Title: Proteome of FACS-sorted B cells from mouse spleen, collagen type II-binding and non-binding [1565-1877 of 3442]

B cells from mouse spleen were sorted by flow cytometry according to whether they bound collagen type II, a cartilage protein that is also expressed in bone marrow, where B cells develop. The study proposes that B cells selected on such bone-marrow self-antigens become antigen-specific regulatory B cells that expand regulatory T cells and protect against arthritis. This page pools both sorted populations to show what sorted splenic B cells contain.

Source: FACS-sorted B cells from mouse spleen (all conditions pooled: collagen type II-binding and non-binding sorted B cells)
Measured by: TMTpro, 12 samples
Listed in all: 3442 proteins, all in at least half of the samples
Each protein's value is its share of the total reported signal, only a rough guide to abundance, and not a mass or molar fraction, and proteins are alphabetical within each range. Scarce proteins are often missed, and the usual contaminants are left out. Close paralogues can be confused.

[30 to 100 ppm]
symbol	protein id	description
Abi1	Q8CBW3	Abl interactor 1
Abraxas2	Q3TCJ1	BRISC complex subunit Abraxas 2
Aco1	P28271	Cytoplasmic aconitate hydratase
Acox3	Q9EPL9	Peroxisomal acyl-coenzyme A oxidase 3
Adar	Q99MU3	Double-stranded RNA-specific adenosine deaminase
Adgre5	Q9Z0M6	Adhesion G protein-coupled receptor E5
Adnp	Q9Z103	Activity-dependent neuroprotector homeobox protein
Adprh	P54923	ADP-ribosylhydrolase ARH1
Adprs	Q8CG72	ADP-ribosylhydrolase ARH3
Ahctf1	Q8CJF7	Protein ELYS
Akap13	E9Q394	A-kinase anchor protein 13
Akap9	Q70FJ1	A-kinase anchor protein 9
Aldh1b1	Q9CZS1	Aldehyde dehydrogenase X, mitochondrial
Alg5	Q9DB25	Dolichyl-phosphate beta-glucosyltransferase
Ap1g1	P22892	AP-1 complex subunit gamma-1
Ap2b1	Q9DBG3	AP-2 complex subunit beta
Apobec3	Q99J72	DNA dC->dU-editing enzyme APOBEC-3
Araf	P04627	Serine/threonine-protein kinase A-Raf
Arid4a	F8VPQ2	AT-rich interactive domain-containing protein 4A
Arih1	Q9Z1K5	E3 ubiquitin-protein ligase ARIH1
Arl8b	Q9CQW2	ADP-ribosylation factor-like protein 8B
Armc8	Q9DBR3	Armadillo repeat-containing protein 8
Asrgl1	Q8C0M9	Isoaspartyl peptidase/L-asparaginase
Atg3	Q9CPX6	Ubiquitin-like-conjugating enzyme ATG3
Atp13a1	Q9EPE9	Endoplasmic reticulum transmembrane helix translocase
Atp6v0d1	P51863	V-type proton ATPase subunit d 1
Bag1	Q60739	BAG family molecular chaperone regulator 1
Banf1	O54962	Barrier-to-autointegration factor
Bcat2	O35855	Branched-chain-amino-acid aminotransferase, mitochondrial
Bcl11a	Q9QYE3	BCL11 transcription factor A
Bcl2l13	P59017	Bcl-2-like protein 13
Blvra	Q9CY64	Biliverdin reductase A
Bms1	Q6PGF5	BMS1 homolog, ribosome assembly protein (Yeast)
Btaf1	E9QAE3	B-TFIID TATA-box binding protein associated factor 1
Cacybp	Q9CXW3	Calcyclin-binding protein
Cad	B2RQC6	Multifunctional protein CAD
Casp1	P29452	Caspase-1
Cast	P51125	Calpastatin
Cav1/Cav3	P49817	Caveolin-1
Cbr4	Q91VT4	3-oxoacyl-[acyl-carrier-protein] reductase
Ccdc12	Q8R344	Coiled-coil domain-containing protein 12
Ccdc6	D3YZP9	Coiled-coil domain-containing protein 6
Cd79a	P11911	B-cell antigen receptor complex-associated protein alpha chain
Cdk13	Q69ZA1	Cyclin-dependent kinase 13
Cenpc	P49452	Centromere protein C
Cep57	Q8CEE0	Centrosomal protein of 57 kDa
Cetn2/Cetn4/Cetn1	Q9R1K9	Centrin-2
Chd6	A3KFM7	Chromodomain-helicase-DNA-binding protein 6
Chordc1	Q9D1P4	Cysteine and histidine-rich domain-containing protein 1
Cnpy2	Q9QXT0	Protein canopy homolog 2
Cnpy4	Q8BQ47	Protein canopy homolog 4
Copb1	Q9JIF7	Coatomer subunit beta
Copg1	Q9QZE5	Coatomer subunit gamma-1
Coro1c	Q9WUM4	Coronin-1C
Coro2a	Q8C0P5	Coronin-2A
Cpm	Q80V42	Carboxypeptidase M
Cpne3	Q8BT60	Copine-3
Cpsf7	Q8BTV2	Cleavage and polyadenylation specificity factor subunit 7
Cpt1a	P97742	Carnitine O-palmitoyltransferase 1, liver isoform
Creb1	Q01147	Cyclic AMP-responsive element-binding protein 1
Crkl	P47941	Crk-like protein
Crlf3	Q9Z2L7	Cytokine receptor-like factor 3
Csnk2b	P67871	Casein kinase II subunit beta
Ctps2	P70303	CTP synthase 2
Cwc27	Q3TKY6	Spliceosome-associated protein CWC27 homolog
Cyb5b	Q9CQX2	Cytochrome b5 type B
Cyth1	Q9QX11	Cytohesin-1
Dbi	P31786	Acyl-CoA-binding protein
Ddx39a	Q8VDW0	ATP-dependent RNA helicase DDX39A
Decr1	Q9CQ62	2,4-dienoyl-CoA reductase [(3E)-enoyl-CoA-producing], mitochondrial
Dhx16	Q05BH3	DEAH-box helicase 16
Dhx36	Q8VHK9	ATP-dependent DNA/RNA helicase DHX36
Dlgap4	B1AZP2	Disks large-associated protein 4
Dnajb11	Q99KV1	DnaJ homolog subfamily B member 11
Dnajc2	P54103	DnaJ homolog subfamily C member 2
Dnajc3	Q91YW3	DnaJ homolog subfamily C member 3
Dnajc5	P60904	DnaJ homolog subfamily C member 5
Dnpep	Q9Z2W0	Aspartyl aminopeptidase
Dnttip1	Q99LB0	Deoxynucleotidyltransferase terminal-interacting protein 1
Dync1i2	O88487	Cytoplasmic dynein 1 intermediate chain 2
Ecpas	Q6PDI5	Proteasome adapter and scaffold protein ECM29
Edf1	Q9JMG1	Endothelial differentiation-related factor 1
Eif3h	Q91WK2	Eukaryotic translation initiation factor 3 subunit H
Elob	P62869	Elongin-B
Eloc	P83940	Elongin-C
Eml2	Q7TNG5	Echinoderm microtubule-associated protein-like 2
Erap1	Q9EQH2	Endoplasmic reticulum aminopeptidase 1
Ewsr1	Q61545	RNA-binding protein EWS
Exosc3	Q7TQK4	Exosome complex component RRP40
Exosc6	Q8BTW3	Exosome complex component MTR3
Exosc7	Q9D0M0	Exosome complex exonuclease RRP42
Fam133b	Q9CVI2	Protein FAM133B
Fam32a	Q9CR80	Protein FAM32A
Fgd2	Q8BY35	FYVE, RhoGEF and PH domain-containing protein 2
Fgd3	O88842	FYVE, RhoGEF and PH domain-containing protein 3
Filip1l	Q6P6L0	Filamin A-interacting protein 1-like
Fkbp1a	P26883	Peptidyl-prolyl cis-trans isomerase FKBP1A
Fkbp8	O35465	Peptidyl-prolyl cis-trans isomerase FKBP8
Foxo1	Q9R1E0	Forkhead box protein O1
Fundc2	Q9D6K8	FUN14 domain-containing protein 2
Fxr1	Q61584	RNA-binding protein FXR1
Gabpb1	Q00420	GA-binding protein subunit beta-1
Gadd45gip1	Q9CR59	Large ribosomal subunit protein mL64
Glrx3	Q9CQM9	Glutaredoxin-3
Glrx5	Q80Y14	Glutaredoxin-related protein 5, mitochondrial
Gna13	P27601	Guanine nucleotide-binding protein subunit alpha-13
Gng5	Q80SZ7	Guanine nucleotide-binding protein G(I)/G(S)/G(O) subunit gamma-5
Golga2	Q921M4	Golgin subfamily A member 2
Gps1	Q99LD4	COP9 signalosome complex subunit 1
Grk6	O70293	G protein-coupled receptor kinase 6
Grpel1	Q99LP6	GrpE protein homolog 1, mitochondrial
Gsdmd	Q9D8T2	Gasdermin-D
Gtf2a2/Ankrd11	Q80ZM7	Transcription initiation factor IIA subunit 2
Gtf2f1	Q3THK3	General transcription factor IIF subunit 1
Gtf2i	Q9ESZ8	General transcription factor II-I
Gtf3c4	Q8BMQ2	General transcription factor 3C polypeptide 4
H2-Ob	E9Q479	Histocompatibility 2, O region beta locus
Hacd3	Q8K2C9	Very-long-chain (3R)-3-hydroxyacyl-CoA dehydratase 3
Hars2	Q99KK9	Histidine--tRNA ligase, mitochondrial
Helz2	E9QAM5	3'-5' exoribonuclease HELZ2
Hint1	P70349	Adenosine 5'-monophosphoramidase HINT1
Hscb	Q8K3A0	Iron-sulfur cluster co-chaperone protein HscB
Huwe1	Q7TMY8	E3 ubiquitin-protein ligase HUWE1
Hycc1	Q6P9N1	Hyccin
Iah1	Q9DB29	Isoamyl acetate-hydrolyzing esterase 1 homolog
Ifi35	Q9D8C4	Interferon-induced 35 kDa protein homolog
Irf3	P70671	Interferon regulatory factor 3
Isoc1	Q91V64	Isochorismatase domain-containing protein 1
Jak1	P52332	Tyrosine-protein kinase JAK1
Kri1	Q8VDQ9	Protein KRI1 homolog
Lamtor1	Q9CQ22	Ragulator complex protein LAMTOR1
Lamtor3	O88653	Ragulator complex protein LAMTOR3
Lgals3	P16110	Galectin-3
Lman2	Q9DBH5	Vesicular integral-membrane protein VIP36
Lpcat3	Q91V01	Lysophospholipid acyltransferase 5
Lsm3	P62311	U6 snRNA-associated Sm-like protein LSm3
Lsm7/Caskin2	Q9CQQ8	U6 snRNA-associated Sm-like protein LSm7
Lypla2	Q9WTL7	Acyl-protein thioesterase 2
Man2a1	P27046	Alpha-mannosidase 2
Map1s	Q8C052	Microtubule-associated protein 1S
Map2k1	P31938	Dual specificity mitogen-activated protein kinase kinase 1
Map2k6	P70236	Dual specificity mitogen-activated protein kinase kinase 6
Mccc2	Q3ULD5	Methylcrotonoyl-CoA carboxylase beta chain, mitochondrial
Mecr	Q9DCS3	Enoyl-[acyl-carrier-protein] reductase, mitochondrial
Mideas	E9Q2I4	Mitotic deacetylase associated SANT domain protein
Mlycd	Q99J39	Malonyl-CoA decarboxylase, mitochondrial
Mob4	Q6PEB6	MOB-like protein phocein
Morf4l1	P60762	Mortality factor 4-like protein 1
Mphosph10	Q810V0	U3 small nucleolar ribonucleoprotein protein MPP10
Mrpl12	Q9DB15	Large ribosomal subunit protein bL12m
Mrpl16	Q99N93	Large ribosomal subunit protein uL16m
Mrpl21	Q9D1N9	Large ribosomal subunit protein bL21m
Mrpl41	Q9CQN7	Large ribosomal subunit protein mL41
Mrps28	Q9CY16	Small ribosomal subunit protein bS1m
Msi2	Q920Q6	RNA-binding protein Musashi homolog 2
Msra	Q9D6Y7	Mitochondrial peptide methionine sulfoxide reductase
Mthfs	Q9D110	5-formyltetrahydrofolate cyclo-ligase
Myh14	Q6URW6	Myosin-14
Myo5a	Q99104	Unconventional myosin-Va
Myof	Q69ZN7	Myoferlin
Nars1	Q8BP47	Asparagine--tRNA ligase, cytoplasmic
Naxe	Q8K4Z3	NAD(P)H-hydrate epimerase
Ncbp3	Q8BZR9	Nuclear cap-binding protein subunit 3
Ncor1	Q60974	Nuclear receptor corepressor 1
Ndufa12	Q7TMF3	NADH dehydrogenase [ubiquinone] 1 alpha subcomplex subunit 12
Ndufa8	Q9DCJ5	NADH dehydrogenase [ubiquinone] 1 alpha subcomplex subunit 8
Ndufaf4	Q9D1H6	NADH dehydrogenase [ubiquinone] 1 alpha subcomplex assembly factor 4
Ndufb4	Q9CQC7	NADH dehydrogenase [ubiquinone] 1 beta subcomplex subunit 4
Ndufb7	Q9CR61	NADH dehydrogenase [ubiquinone] 1 beta subcomplex subunit 7
Ndufs4	Q9CXZ1	NADH dehydrogenase [ubiquinone] iron-sulfur protein 4, mitochondrial
Nelfb	Q8C4Y3	Negative elongation factor B
Nfatc2ip	O09130	NFATC2-interacting protein
Nfkb2	Q9WTK5	Nuclear factor NF-kappa-B p100 subunit
Nrdc	Q8BHG1	Nardilysin
Nsmce3	Q9CPR8	Non-structural maintenance of chromosomes element 3 homolog
Nt5dc1	Q8C5P5	5'-nucleotidase domain-containing protein 1
Nucb2	P81117	Nucleobindin-2
Nup35	Q8R4R6	Nucleoporin NUP35
Oas1a	P11928	2'-5'-oligoadenylate synthase 1A
Osbpl8	B9EJ86	Oxysterol-binding protein-related protein 8
P10404	P10404	MLV-related proviral Env polyprotein
Pabpc4	A3KFU5	Polyadenylate-binding protein
Paf1	Q8K2T8	RNA polymerase II-associated factor 1 homolog
Pag1	Q3U1F9	Phosphoprotein associated with glycosphingolipid-enriched microdomains 1
Parn	Q8VDG3	Poly(A)-specific ribonuclease PARN
Pbrm1	Q8BSQ9	Protein polybromo-1
Pdhx	Q8BKZ9	Pyruvate dehydrogenase protein X component, mitochondrial
Pdk1	Q8BFP9	[Pyruvate dehydrogenase (acetyl-transferring)] kinase isozyme 1, mitochondrial
Pdlim5	Q8CI51	PDZ and LIM domain protein 5
Pes1	Q9EQ61	Pescadillo homolog
Pfkl	P12382	ATP-dependent 6-phosphofructokinase, liver type
Pgm1	Q9D0F9	Phosphoglucomutase-1
Phf1	Q9Z1B8	PHD finger protein 1
Pik3c3	Q6PF93	Phosphatidylinositol 3-kinase catalytic subunit type 3
Pnp	P23492	Purine nucleoside phosphorylase
Pold2	O35654	DNA polymerase delta subunit 2
Polr2i	P60898	DNA-directed RNA polymerase II subunit RPB9
Ppih	Q9D868	Peptidyl-prolyl cis-trans isomerase H
Ppp4r3a	Q6P2K6	Serine/threonine-protein phosphatase 4 regulatory subunit 3A
Ppp6c	Q9CQR6	Serine/threonine-protein phosphatase 6 catalytic subunit
Prdx6	O08709	Peroxiredoxin-6
Prkrip1	Q9CWV6	PRKR-interacting protein 1
Prpf38a	Q4FK66	Pre-mRNA-splicing factor 38A
Prps1	Q9D7G0	Ribose-phosphate pyrophosphokinase 1
Prrc1	Q3UPH1	Protein PRRC1
Prrc2a	Q7TSC1	Protein PRRC2A
Prxl2a	Q9CYH2	Peroxiredoxin-like 2A
Psmd4	O35226	26S proteasome non-ATPase regulatory subunit 4
Psmd8	Q9CX56	26S proteasome non-ATPase regulatory subunit 8
Ptgr3	Q8BGC4	Prostaglandin reductase-3
Pwp2	Q8BU03	Periodic tryptophan protein 2 homolog
Pxk	Q8BX57	PX domain-containing protein kinase-like protein
Pym1	Q8CHP5	Partner of Y14 and mago
Q80X32	Q80X32	UPF0461 protein C5orf24 homolog
Q91WE4	Q91WE4	UPF0729 protein C18orf32 homolog
Rad23b	P54728	UV excision repair protein RAD23 homolog B
Rad50	P70388	DNA repair protein RAD50
Rap1gds1	E9Q912	Rap1 GTPase-GDP dissociation stimulator 1
Rassf2	Q8BMS9	Ras association domain-containing protein 2
Rbm6	S4R1W5	RNA binding motif protein 6
Rfc1	P35601	Replication factor C subunit 1
Rfc2	Q9WUK4	Replication factor C subunit 2
Rhof	Q8BYP3	Rho-related GTP-binding protein RhoF
rp9	P97762	Retinitis pigmentosa 9 protein homolog
Rpf2	Q9JJ80	Ribosome production factor 2 homolog
Rpl18a	P62717	Large ribosomal subunit protein eL20
Rrp1	P56183	Ribosomal RNA processing protein 1 homolog A
Rrp8	Q9DB85	Ribosomal RNA-processing protein 8
Rsf1	E9PWW9	Remodeling and spacing factor 1
S100a13	P97352	Protein S100-A13
Samm50	Q8BGH2	Sorting and assembly machinery component 50 homolog
Sars2	Q9JJL8	Serine--tRNA ligase, mitochondrial
Scfd1	Q8BRF7	Sec1 family domain-containing protein 1
Scpep1	Q920A5	Retinoid-inducible serine carboxypeptidase
Sec13	Q9D1M0	Protein SEC13 homolog
Sec23b	Q9D662	Protein transport protein Sec23B
Selenof	Q9ERR7	Selenoprotein F
Septin6	Q9R1T4	Septin-6
Sh3glb1	Q9JK48	Endophilin-B1
Sirt1	Q923E4	NAD-dependent protein deacetylase sirtuin-1
Skic8	Q9ERF3	Superkiller complex protein 8
Smarca2	Q6DIC0	SWI/SNF-related matrix-associated actin-dependent regulator of chromatin subfamily A member 2
Smc4	Q8CG47	Structural maintenance of chromosomes protein 4
Smndc1	Q8BGT7	Survival of motor neuron-related-splicing factor 30
Snap23	O09044	Synaptosomal-associated protein 23
Snrnp27	Q8K194	U4/U6.U5 small nuclear ribonucleoprotein 27 kDa protein
Snrpb2	Q9CQI7	U2 small nuclear ribonucleoprotein B''
Snrpd3	P62320	Small nuclear ribonucleoprotein Sm D3
Snx3	O70492	Sorting nexin-3
Sp140	Q6NSQ5	Sp140 nuclear body protein
Spag9	Q58A65	C-Jun-amino-terminal kinase-interacting protein 4
Srp68	Q8BMA6	Signal recognition particle subunit SRP68
Srrm1	Q52KI8	Serine/arginine repetitive matrix protein 1
Srsf9	Q9D0B0	Serine/arginine-rich splicing factor 9
Stap1	Q9JM90	Signal-transducing adaptor protein 1
Stim1	P70302	Stromal interaction molecule 1
Stk26	Q99JT2	Serine/threonine-protein kinase 26
Stk38/Stk38l	Q91VJ4	Serine/threonine-protein kinase 38
Stmn1	P54227	Stathmin
Stx5	Q8K1E0	Syntaxin-5
Taf4	A0A2I3BPN6	TATA-box binding protein associated factor 4
Tapbpl	Q8VD31	Tapasin-related protein
Tars2	Q3UQ84	Threonine--tRNA ligase, mitochondrial
Tbc1d1	Q60949	TBC1 domain family member 1
Tfip11	Q9ERA6	Tuftelin-interacting protein 11
Tfrc	Q62351	Transferrin receptor protein 1
Thoc1	Q8R3N6	THO complex subunit 1
Thoc5	Q8BKT7	THO complex subunit 5 homolog
Tmem30a	Q8VEK0	Cell cycle control protein 50A
Tmsb10/Tmsb4x	Q6ZWY8	Thymosin beta-10
Tomm22	Q9CPQ3	Mitochondrial import receptor subunit TOM22 homolog
Tomm40	Q9QYA2	Mitochondrial import receptor subunit TOM40 homolog
Tp53bp1	P70399	TP53-binding protein 1
Tpt1	P63028	Translationally-controlled tumor protein
Trim25	Q61510	E3 ubiquitin/ISG15 ligase TRIM25
Trim33	Q99PP7	E3 ubiquitin-protein ligase TRIM33
Trmt6	Q8CE96	tRNA (adenine(58)-N(1))-methyltransferase non-catalytic subunit TRM6
Tst	P52196	Thiosulfate sulfurtransferase
Ttpal	Q9D3D0	Alpha-tocopherol transfer protein-like
Uba7	Q9DBK7	Ubiquitin-like modifier-activating enzyme 7
Ubxn1	Q922Y1	UBX domain-containing protein 1
Uchl5	Q9WUP7	Ubiquitin carboxyl-terminal hydrolase isozyme L5
Ufd1	P70362	Ubiquitin recognition factor in ER-associated degradation protein 1
Ufm1	P61961	Ubiquitin-fold modifier 1
Uqcrq	Q9CQ69	Cytochrome b-c1 complex subunit 8
Urb1	Q571H0	Nucleolar pre-ribosomal-associated protein 1
Usp19	Q3UJD6	Ubiquitin carboxyl-terminal hydrolase 19
Usp3	Q91W36	Ubiquitin carboxyl-terminal hydrolase 3
Usp4	P35123	Ubiquitin carboxyl-terminal hydrolase 4
Utp14a	Q640M1	U3 small nucleolar RNA-associated protein 14 homolog A
Utp18	Q5SSI6	U3 small nucleolar RNA-associated protein 18 homolog
Utp20	Q5XG71	Small subunit processome component 20 homolog
Utp3	Q9JI13	Something about silencing protein 10
Utp6	Q8VCY6	U3 small nucleolar RNA-associated protein 6 homolog
Vac14	Q80WQ2	Protein VAC14 homolog
Vps26a	P40336	Vacuolar protein sorting-associated protein 26A
Vps29	Q9QZ88	Vacuolar protein sorting-associated protein 29
Vps72	Q62481	Vacuolar protein sorting-associated protein 72 homolog
Vti1b	O88384	Vesicle transport through interaction with t-SNAREs homolog 1B
Wapl	Q65Z40	Wings apart-like protein homolog
Wbp11	Q923D5	WW domain-binding protein 11
Wdr12	Q9JJA4	Ribosome biogenesis protein WDR12
Wdr37	Q8CBE3	WD repeat-containing protein 37
Wdr5	P61965	WD repeat-containing protein 5
Xrcc5	P27641	X-ray repair cross-complementing protein 5
Xrn1	P97789	5'-3' exoribonuclease 1
Ythdf2	Q91YT7	YTH domain-containing family protein 2
Zbp1	Q9QY24	Z-DNA-binding protein 1
Zcchc17	Q9ESX4	Zinc finger CCHC domain-containing protein 17
Zfx	P17012	Zinc finger X-chromosomal protein
Znf207	Q9JMD0	BUB3-interacting and GLEBS motif-containing protein ZNF207
Znf318	Q99PP2	Zinc finger protein 318
Znf800	Q0VEE6	Zinc finger protein 800